Title: Galactocerebrosidase (GALC), Homo sapiens (entries 1 to 172 of 345)

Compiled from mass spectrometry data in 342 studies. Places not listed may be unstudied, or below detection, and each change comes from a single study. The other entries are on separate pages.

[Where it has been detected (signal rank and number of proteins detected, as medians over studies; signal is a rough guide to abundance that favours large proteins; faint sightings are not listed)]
* lens capsule; no. 110 of 680 (2 studies, 98 to 120)
* adipose tissue mast cells; no. 440 of 3000 (1 study)
* aqueous humor; no. 450 of 1500 (2 studies, 420 to 480)
* skin mast cells; no. 720 of 2900 (1 study)
* differentiated neurons; no. 800 of 3200 (1 study)
* iPSC-derived microglia; no. 1000 of 4800 (4 studies, 300 to 2500)
* lentoid bodies; no. 1500 of 8700 (1 study)
* myocardium; no. 1300 of 6000 (1 study)
* retinal pigment epithelium; no. 1500 of 7100 (1 study)
* iPSC-derived cardioids; no. 1200 of 4600 (1 study)
* Capan-2 cells; no. 1300 of 4900 (1 study)
* intestinal organoid monolayers (Homo sapiens with microbial community); no. 1500 of 6300 (1 study)
* proximal tubular epithelial cells; no. 1600 of 6400 (1 study)
* white matter; no. 1700 of 6900 (1 study)
* iPSC-derived dopaminergic neurons; no. 2000 of 8800 (1 study)
* brain organoids (Homo sapiens with Oropouche virus); no. 1500 of 5200 (1 study)
* pancreatic duct-like organoids; no. 1500 of 5200 (2 studies, 660 to 2400)
* 1411H cells; no. 1000 of 2100 (1 study)
* cortical organoids; no. 1600 of 4900 (4 studies, 800 to 2000)
* iPSC-derived midbrain dopaminergic neurons; no. 2000 of 6800 (2 studies, 1700 to 2200)
* AsPC-1 cells; no. 2000 of 6700 (1 study)
* brainstem; no. 1500 of 4000 (1 study)
* skin-derived mast cells; no. 1600 of 4100 (1 study)
* adrenal gland; no. 2000 of 6300 (3 studies, 1600 to 2500)
* iPSC-derived macrophages; no. 1700 of 4500 (4 studies, 1100 to 2000)
* cerebral organoids; no. 1900 of 5700 (8 studies, middle half 1500 to 2100)
* patient-derived tumoroids; no. 2100 of 6600 (1 study)
* granulosa cells; no. 1800 of 4600 (3 studies, 1500 to 2500)
* anterior lens capsule; no. 2000 of 5500 (1 study)
* induced neurons; no. 2200 of 6700 (4 studies, 1400 to 2600)
* iPSC-derived endothelial cells; no. 2200 of 6700 (1 study)
* choroid plexus organoids; no. 2200 of 6300 (1 study)
* cardiac organoids; no. 2000 of 5200 (2 studies, 990 to 3000)
* podocytes; no. 1400 of 2700 (2 studies, 970 to 1900)
* AGS cells; no. 2000 of 5300 (3 studies, 1500 to 2300)
* iPSC-derived cortical neurons; no. 2100 of 5500 (2 studies, 1100 to 3100)
* neutrophils; no. 1800 of 3900 (2 studies, 1100 to 2500)
* testis; no. 2200 of 5700 (1 study)
* SET-2 cells; no. 2200 of 5900 (1 study)
* H460 cells; no. 2000 of 4800 (2 studies, 1100 to 2900)
* jejunal enteroids; no. 2400 of 6700 (1 study)
* skin; no. 1700 of 3200 (2 studies, 430 to 2900)
* pancreatic islets; no. 2500 of 6900 (1 study)
* iPSC-derived neural cells; no. 2800 of 8300 (1 study)
* iPSC-derived neurons; no. 2600 of 6900 (5 studies, 1200 to 4300)
* LGG275 astrocytoma cells; no. 2300 of 5300 (1 study)
* brain; no. 2100 of 4500 (2 studies, 1700 to 2500)
* cerebral cortex; no. 2400 of 5500 (4 studies, 2100 to 3700)
* substantia nigra; no. 2300 of 5000 (2 studies, 1200 to 3300)
* CD8+ T cell clones; no. 1700 of 2800 (1 study)
* iPSC-derived astrocytes; no. 2700 of 6800 (4 studies, 1500 to 3100)
* sperm; no. 2300 of 5000 (3 studies, 1300 to 2800)
* midbrain organoids; no. 2200 of 4400 (2 studies, 1200 to 3100)
* blood neutrophils; no. 2100 of 4000 (7 studies, 1300 to 2600)
* hepatocyte-like cells; no. 1900 of 3300 (1 study)
* trigeminal ganglion; no. 1600 of 2300 (1 study)
* iPSC-derived retinal pigment epithelium; no. 2900 of 7600 (1 study)
* kidney tubular epithelial cells; no. 3200 of 9200 (1 study)
* temporal artery; no. 2200 of 4200 (1 study)
* MCF7 and T47D cells; no. 2900 of 7400 (1 study)
* iPSC-derived midbrain progenitor cells; no. 2800 of 6700 (1 study)
* intestinal epithelial cell monolayers; no. 2500 of 5500 (1 study)
* monocyte-derived macrophages; no. 2600 of 5800 (5 studies, 2200 to 3400)
* cultured adipocytes; no. 2700 of 6000 (1 study)
* Ishikawa cells; no. 2500 of 5400 (2 studies, 1900 to 3200)
* temporal cortex; no. 2400 of 4800 (2 studies, 2100 to 2700)
* occipital artery; no. 2200 of 4200 (1 study)
* jejunal enterocytes; no. 2700 of 6200 (1 study)
* astrocytes; no. 2600 of 5600 (1 study)
* parietal cortex; no. 2100 of 3700 (1 study)
* kidney organoids; no. 2200 of 3800 (2 studies, 2100 to 2200)
* induced hepatocytes; no. 2700 of 5900 (1 study)
* pheochromocytoma cells; no. 2100 of 3600 (1 study)
* PSN1 cells; no. 3400 of 8900 (1 study)
* TT cells; no. 3200 of 8100 (1 study)
* iPSC-derived myoblasts; no. 2700 of 5700 (1 study)
* craniopharyngioma; no. 2200 of 3600 (1 study)
* cardiac microtissues; no. 1900 of 2800 (1 study)
* OV231 cells; no. 3200 of 7200 (1 study)
* iPSC-derived neuronal cells; no. 3300 of 7600 (1 study)
* dentate gyrus; no. 2600 of 4900 (1 study)
* A549 cells (Homo sapiens with Simian adenovirus Y25 with Severe acute respiratory syndrome coronavirus 2); no. 3000 of 6400 (1 study)
* enteroids; no. 3000 of 6300 (1 study)
* H441 cells; no. 3300 of 7700 (2 studies, 3100 to 3500)
* lung adenocarcinoma cells; no. 3200 of 7100 (2 studies, 2900 to 3500)
* cholangiocytes; no. 3300 of 7500 (1 study)
* U2OS cells; no. 3300 of 7400 (5 studies, 3000 to 5200)
* olfactory bulb; no. 2200 of 3300 (1 study)
* colorectal tumor; no. 3400 of 8000 (2 studies, 2900 to 4000)
* iPSC-derived cardiomyocytes; no. 3000 of 6200 (5 studies, 1500 to 3300)
* D283 Med cells; no. 3800 of 9600 (1 study)
* MM1 cells; no. 3000 of 5900 (1 study)
* ARPE-19 cells; no. 3500 of 8300 (1 study)
* hESC-derived organoids; no. 3300 of 7200 (1 study)
* rectal cancer; no. 2500 of 4000 (1 study)
* lung tumor; no. 3200 of 6600 (2 studies, 3000 to 3500)
* glioblastoma; no. 3600 of 8300 (2 studies, 2500 to 4800)
* exocrine pancreas; no. 3100 of 5800 (2 studies, 3000 to 3100)
* pancreatic tumor; no. 3600 of 8200 (2 studies, 3300 to 4000)
* stem cell-derived islets; no. 2800 of 4700 (1 study)
* AML cells; no. 3200 of 6300 (2 studies, 3000 to 3500)
* lung; no. 3500 of 7300 (4 studies, 2900 to 4300)
* iPSC-derived cardiac cells; no. 3400 of 6800 (1 study)
* T cells; no. 3000 of 5400 (1 study)
* MDA-MB-231 cells; no. 3800 of 8500 (6 studies, 1800 to 5800)
* K562 cells; no. 3600 of 7500 (9 studies, middle half 3100 to 4700)
* breast tumor; no. 3400 of 6700 (1 study)
* neurons; no. 3100 of 5800 (1 study)
* renal proximal tubular epithelial cells; no. 3300 of 6400 (1 study)
* microglia; no. 3500 of 7200 (1 study)
* perirhinal cortex; no. 2900 of 4900 (1 study)
* entorhinal cortex; no. 2900 of 4800 (1 study)
* renal proximal tubular epithelial cells (Homo sapiens with BK polyomavirus); no. 3400 of 6400 (1 study)
* medulloblastoma; no. 3800 of 8200 (1 study)
* hippocampus; no. 3100 of 5300 (1 study)
* cerebellum; no. 2600 of 3700 (1 study)
* diffuse intrinsic pontine glioma cells; no. 2700 of 4100 (1 study)
* medulloblastoma tumor; no. 3900 of 8300 (1 study)
* Caco-2 cells (Homo sapiens with Severe acute respiratory syndrome coronavirus 2); no. 3400 of 6300 (2 studies, 2100 to 4700)
* cancer-associated fibroblasts; no. 3600 of 6700 (2 studies, 2800 to 4300)
* placenta barrier model; no. 3700 of 7200 (1 study)
* colorectal adenoma; no. 3100 of 5200 (2 studies, 3100 to 3200)
* bile duct; no. 3000 of 4600 (1 study)
* BT-549 cells; no. 3000 of 4800 (1 study)
* OV81.2 cells; no. 3800 of 7200 (1 study)
* astrocytes (Homo sapiens with Severe acute respiratory syndrome coronavirus 2); no. 3300 of 5600 (1 study)
* SaOS-2 cells; no. 3300 of 5400 (2 studies, 1900 to 4600)
* MCF7 cells; no. 3700 of 6900 (9 studies, middle half 3500 to 4500)
* OCI-AML2 cells; no. 3500 of 6100 (1 study)
* CA1 region of hippocampus; no. 3300 of 5300 (1 study)
* Calu-3 cells; no. 3900 of 7400 (2 studies, 3700 to 4100)
* A549 cells (Homo sapiens with Influenza A virus); no. 4300 of 8800 (2 studies, 4000 to 4500)
* colon; no. 3100 of 4800 (1 study)
* T47D cells; no. 3500 of 5800 (2 studies, 3000 to 3900)
* astrocytes (Homo sapiens with Human immunodeficiency virus 1 with Severe acute respiratory syndrome coronavirus 2); no. 3400 of 5600 (1 study)
* Calu-3 cells (Homo sapiens with Severe acute respiratory syndrome coronavirus 2); no. 4000 of 7400 (4 studies, 2300 to 4100)
* SH-SY5Y cells; no. 4500 of 9400 (5 studies, 4400 to 5800)
* VCaP cells; no. 3700 of 6300 (2 studies, 3600 to 3700)
* liver metastasis; no. 3900 of 7000 (1 study)
* OVCAR-3 cells; no. 4400 of 8700 (2 studies, 3800 to 5000)
* pancreatic neuroendocrine neoplasm; no. 3900 of 7000 (1 study)
* prefrontal cortex; no. 4300 of 8500 (1 study)
* blood outgrowth endothelial cells; no. 4300 of 8300 (1 study)
* peripheral blood mononuclear cells; no. 3500 of 5500 (2 studies)
* kidney; no. 3800 of 6400 (1 study)
* NCI-H1975 cells; no. 4200 of 7900 (1 study)
* double-positive cells; no. 3600 of 5800 (1 study)
* bronchoalveolar lavage fluid; no. 3200 of 4600 (1 study)
* U-87 MG cells; no. 4100 of 7400 (1 study)
* gastric cancer cell lines; no. 4100 of 7500 (1 study)
* NCI-H660 cells; no. 4700 of 9500 (1 study)
* low-grade serous ovarian carcinoma cell lines; no. 3600 of 5500 (1 study)
* A549 cells; no. 4200 of 7400 (13 studies, middle half 3600 to 4800)
* HEL92.1.7 cells; no. 3700 of 5800 (1 study)
* Hs 578T cells; no. 3600 of 5500 (1 study)
* THP-1 macrophages; no. 3600 of 5500 (3 studies, 2300 to 3800)
* endothelial colony forming cells; no. 4400 of 8300 (1 study)
* HUVEC; no. 4500 of 8500 (3 studies, 3900 to 4800)
* UT-7 cells; no. 3800 of 5900 (1 study)
* fibroblasts; no. 4300 of 7600 (1 study)
* transplanted colon organoids; no. 4100 of 6700 (1 study)
* dermal fibroblasts; no. 3800 of 5900 (3 studies, 3400 to 4900)
* jejunal mucosa; no. 4000 of 6400 (1 study)
* Caco-2 cells; no. 3900 of 6300 (2 studies, 3200 to 4700)
* ME-1 cells; no. 3800 of 5800 (1 study)
* Huh7 cells; no. 5000 of 9800 (3 studies, 4700 to 7400)
* A549-ACE2 cells; no. 4000 of 6300 (1 study)
* neural progenitor cells; no. 3800 of 5700 (1 study)
* mobilized peripheral blood CD34+ cells; no. 4600 of 8300 (1 study)
* MRC-5 cells; no. 3900 of 5900 (1 study)
* colon organoids; no. 4400 of 7500 (1 study)
* pancreatic stroma; no. 3700 of 5300 (1 study)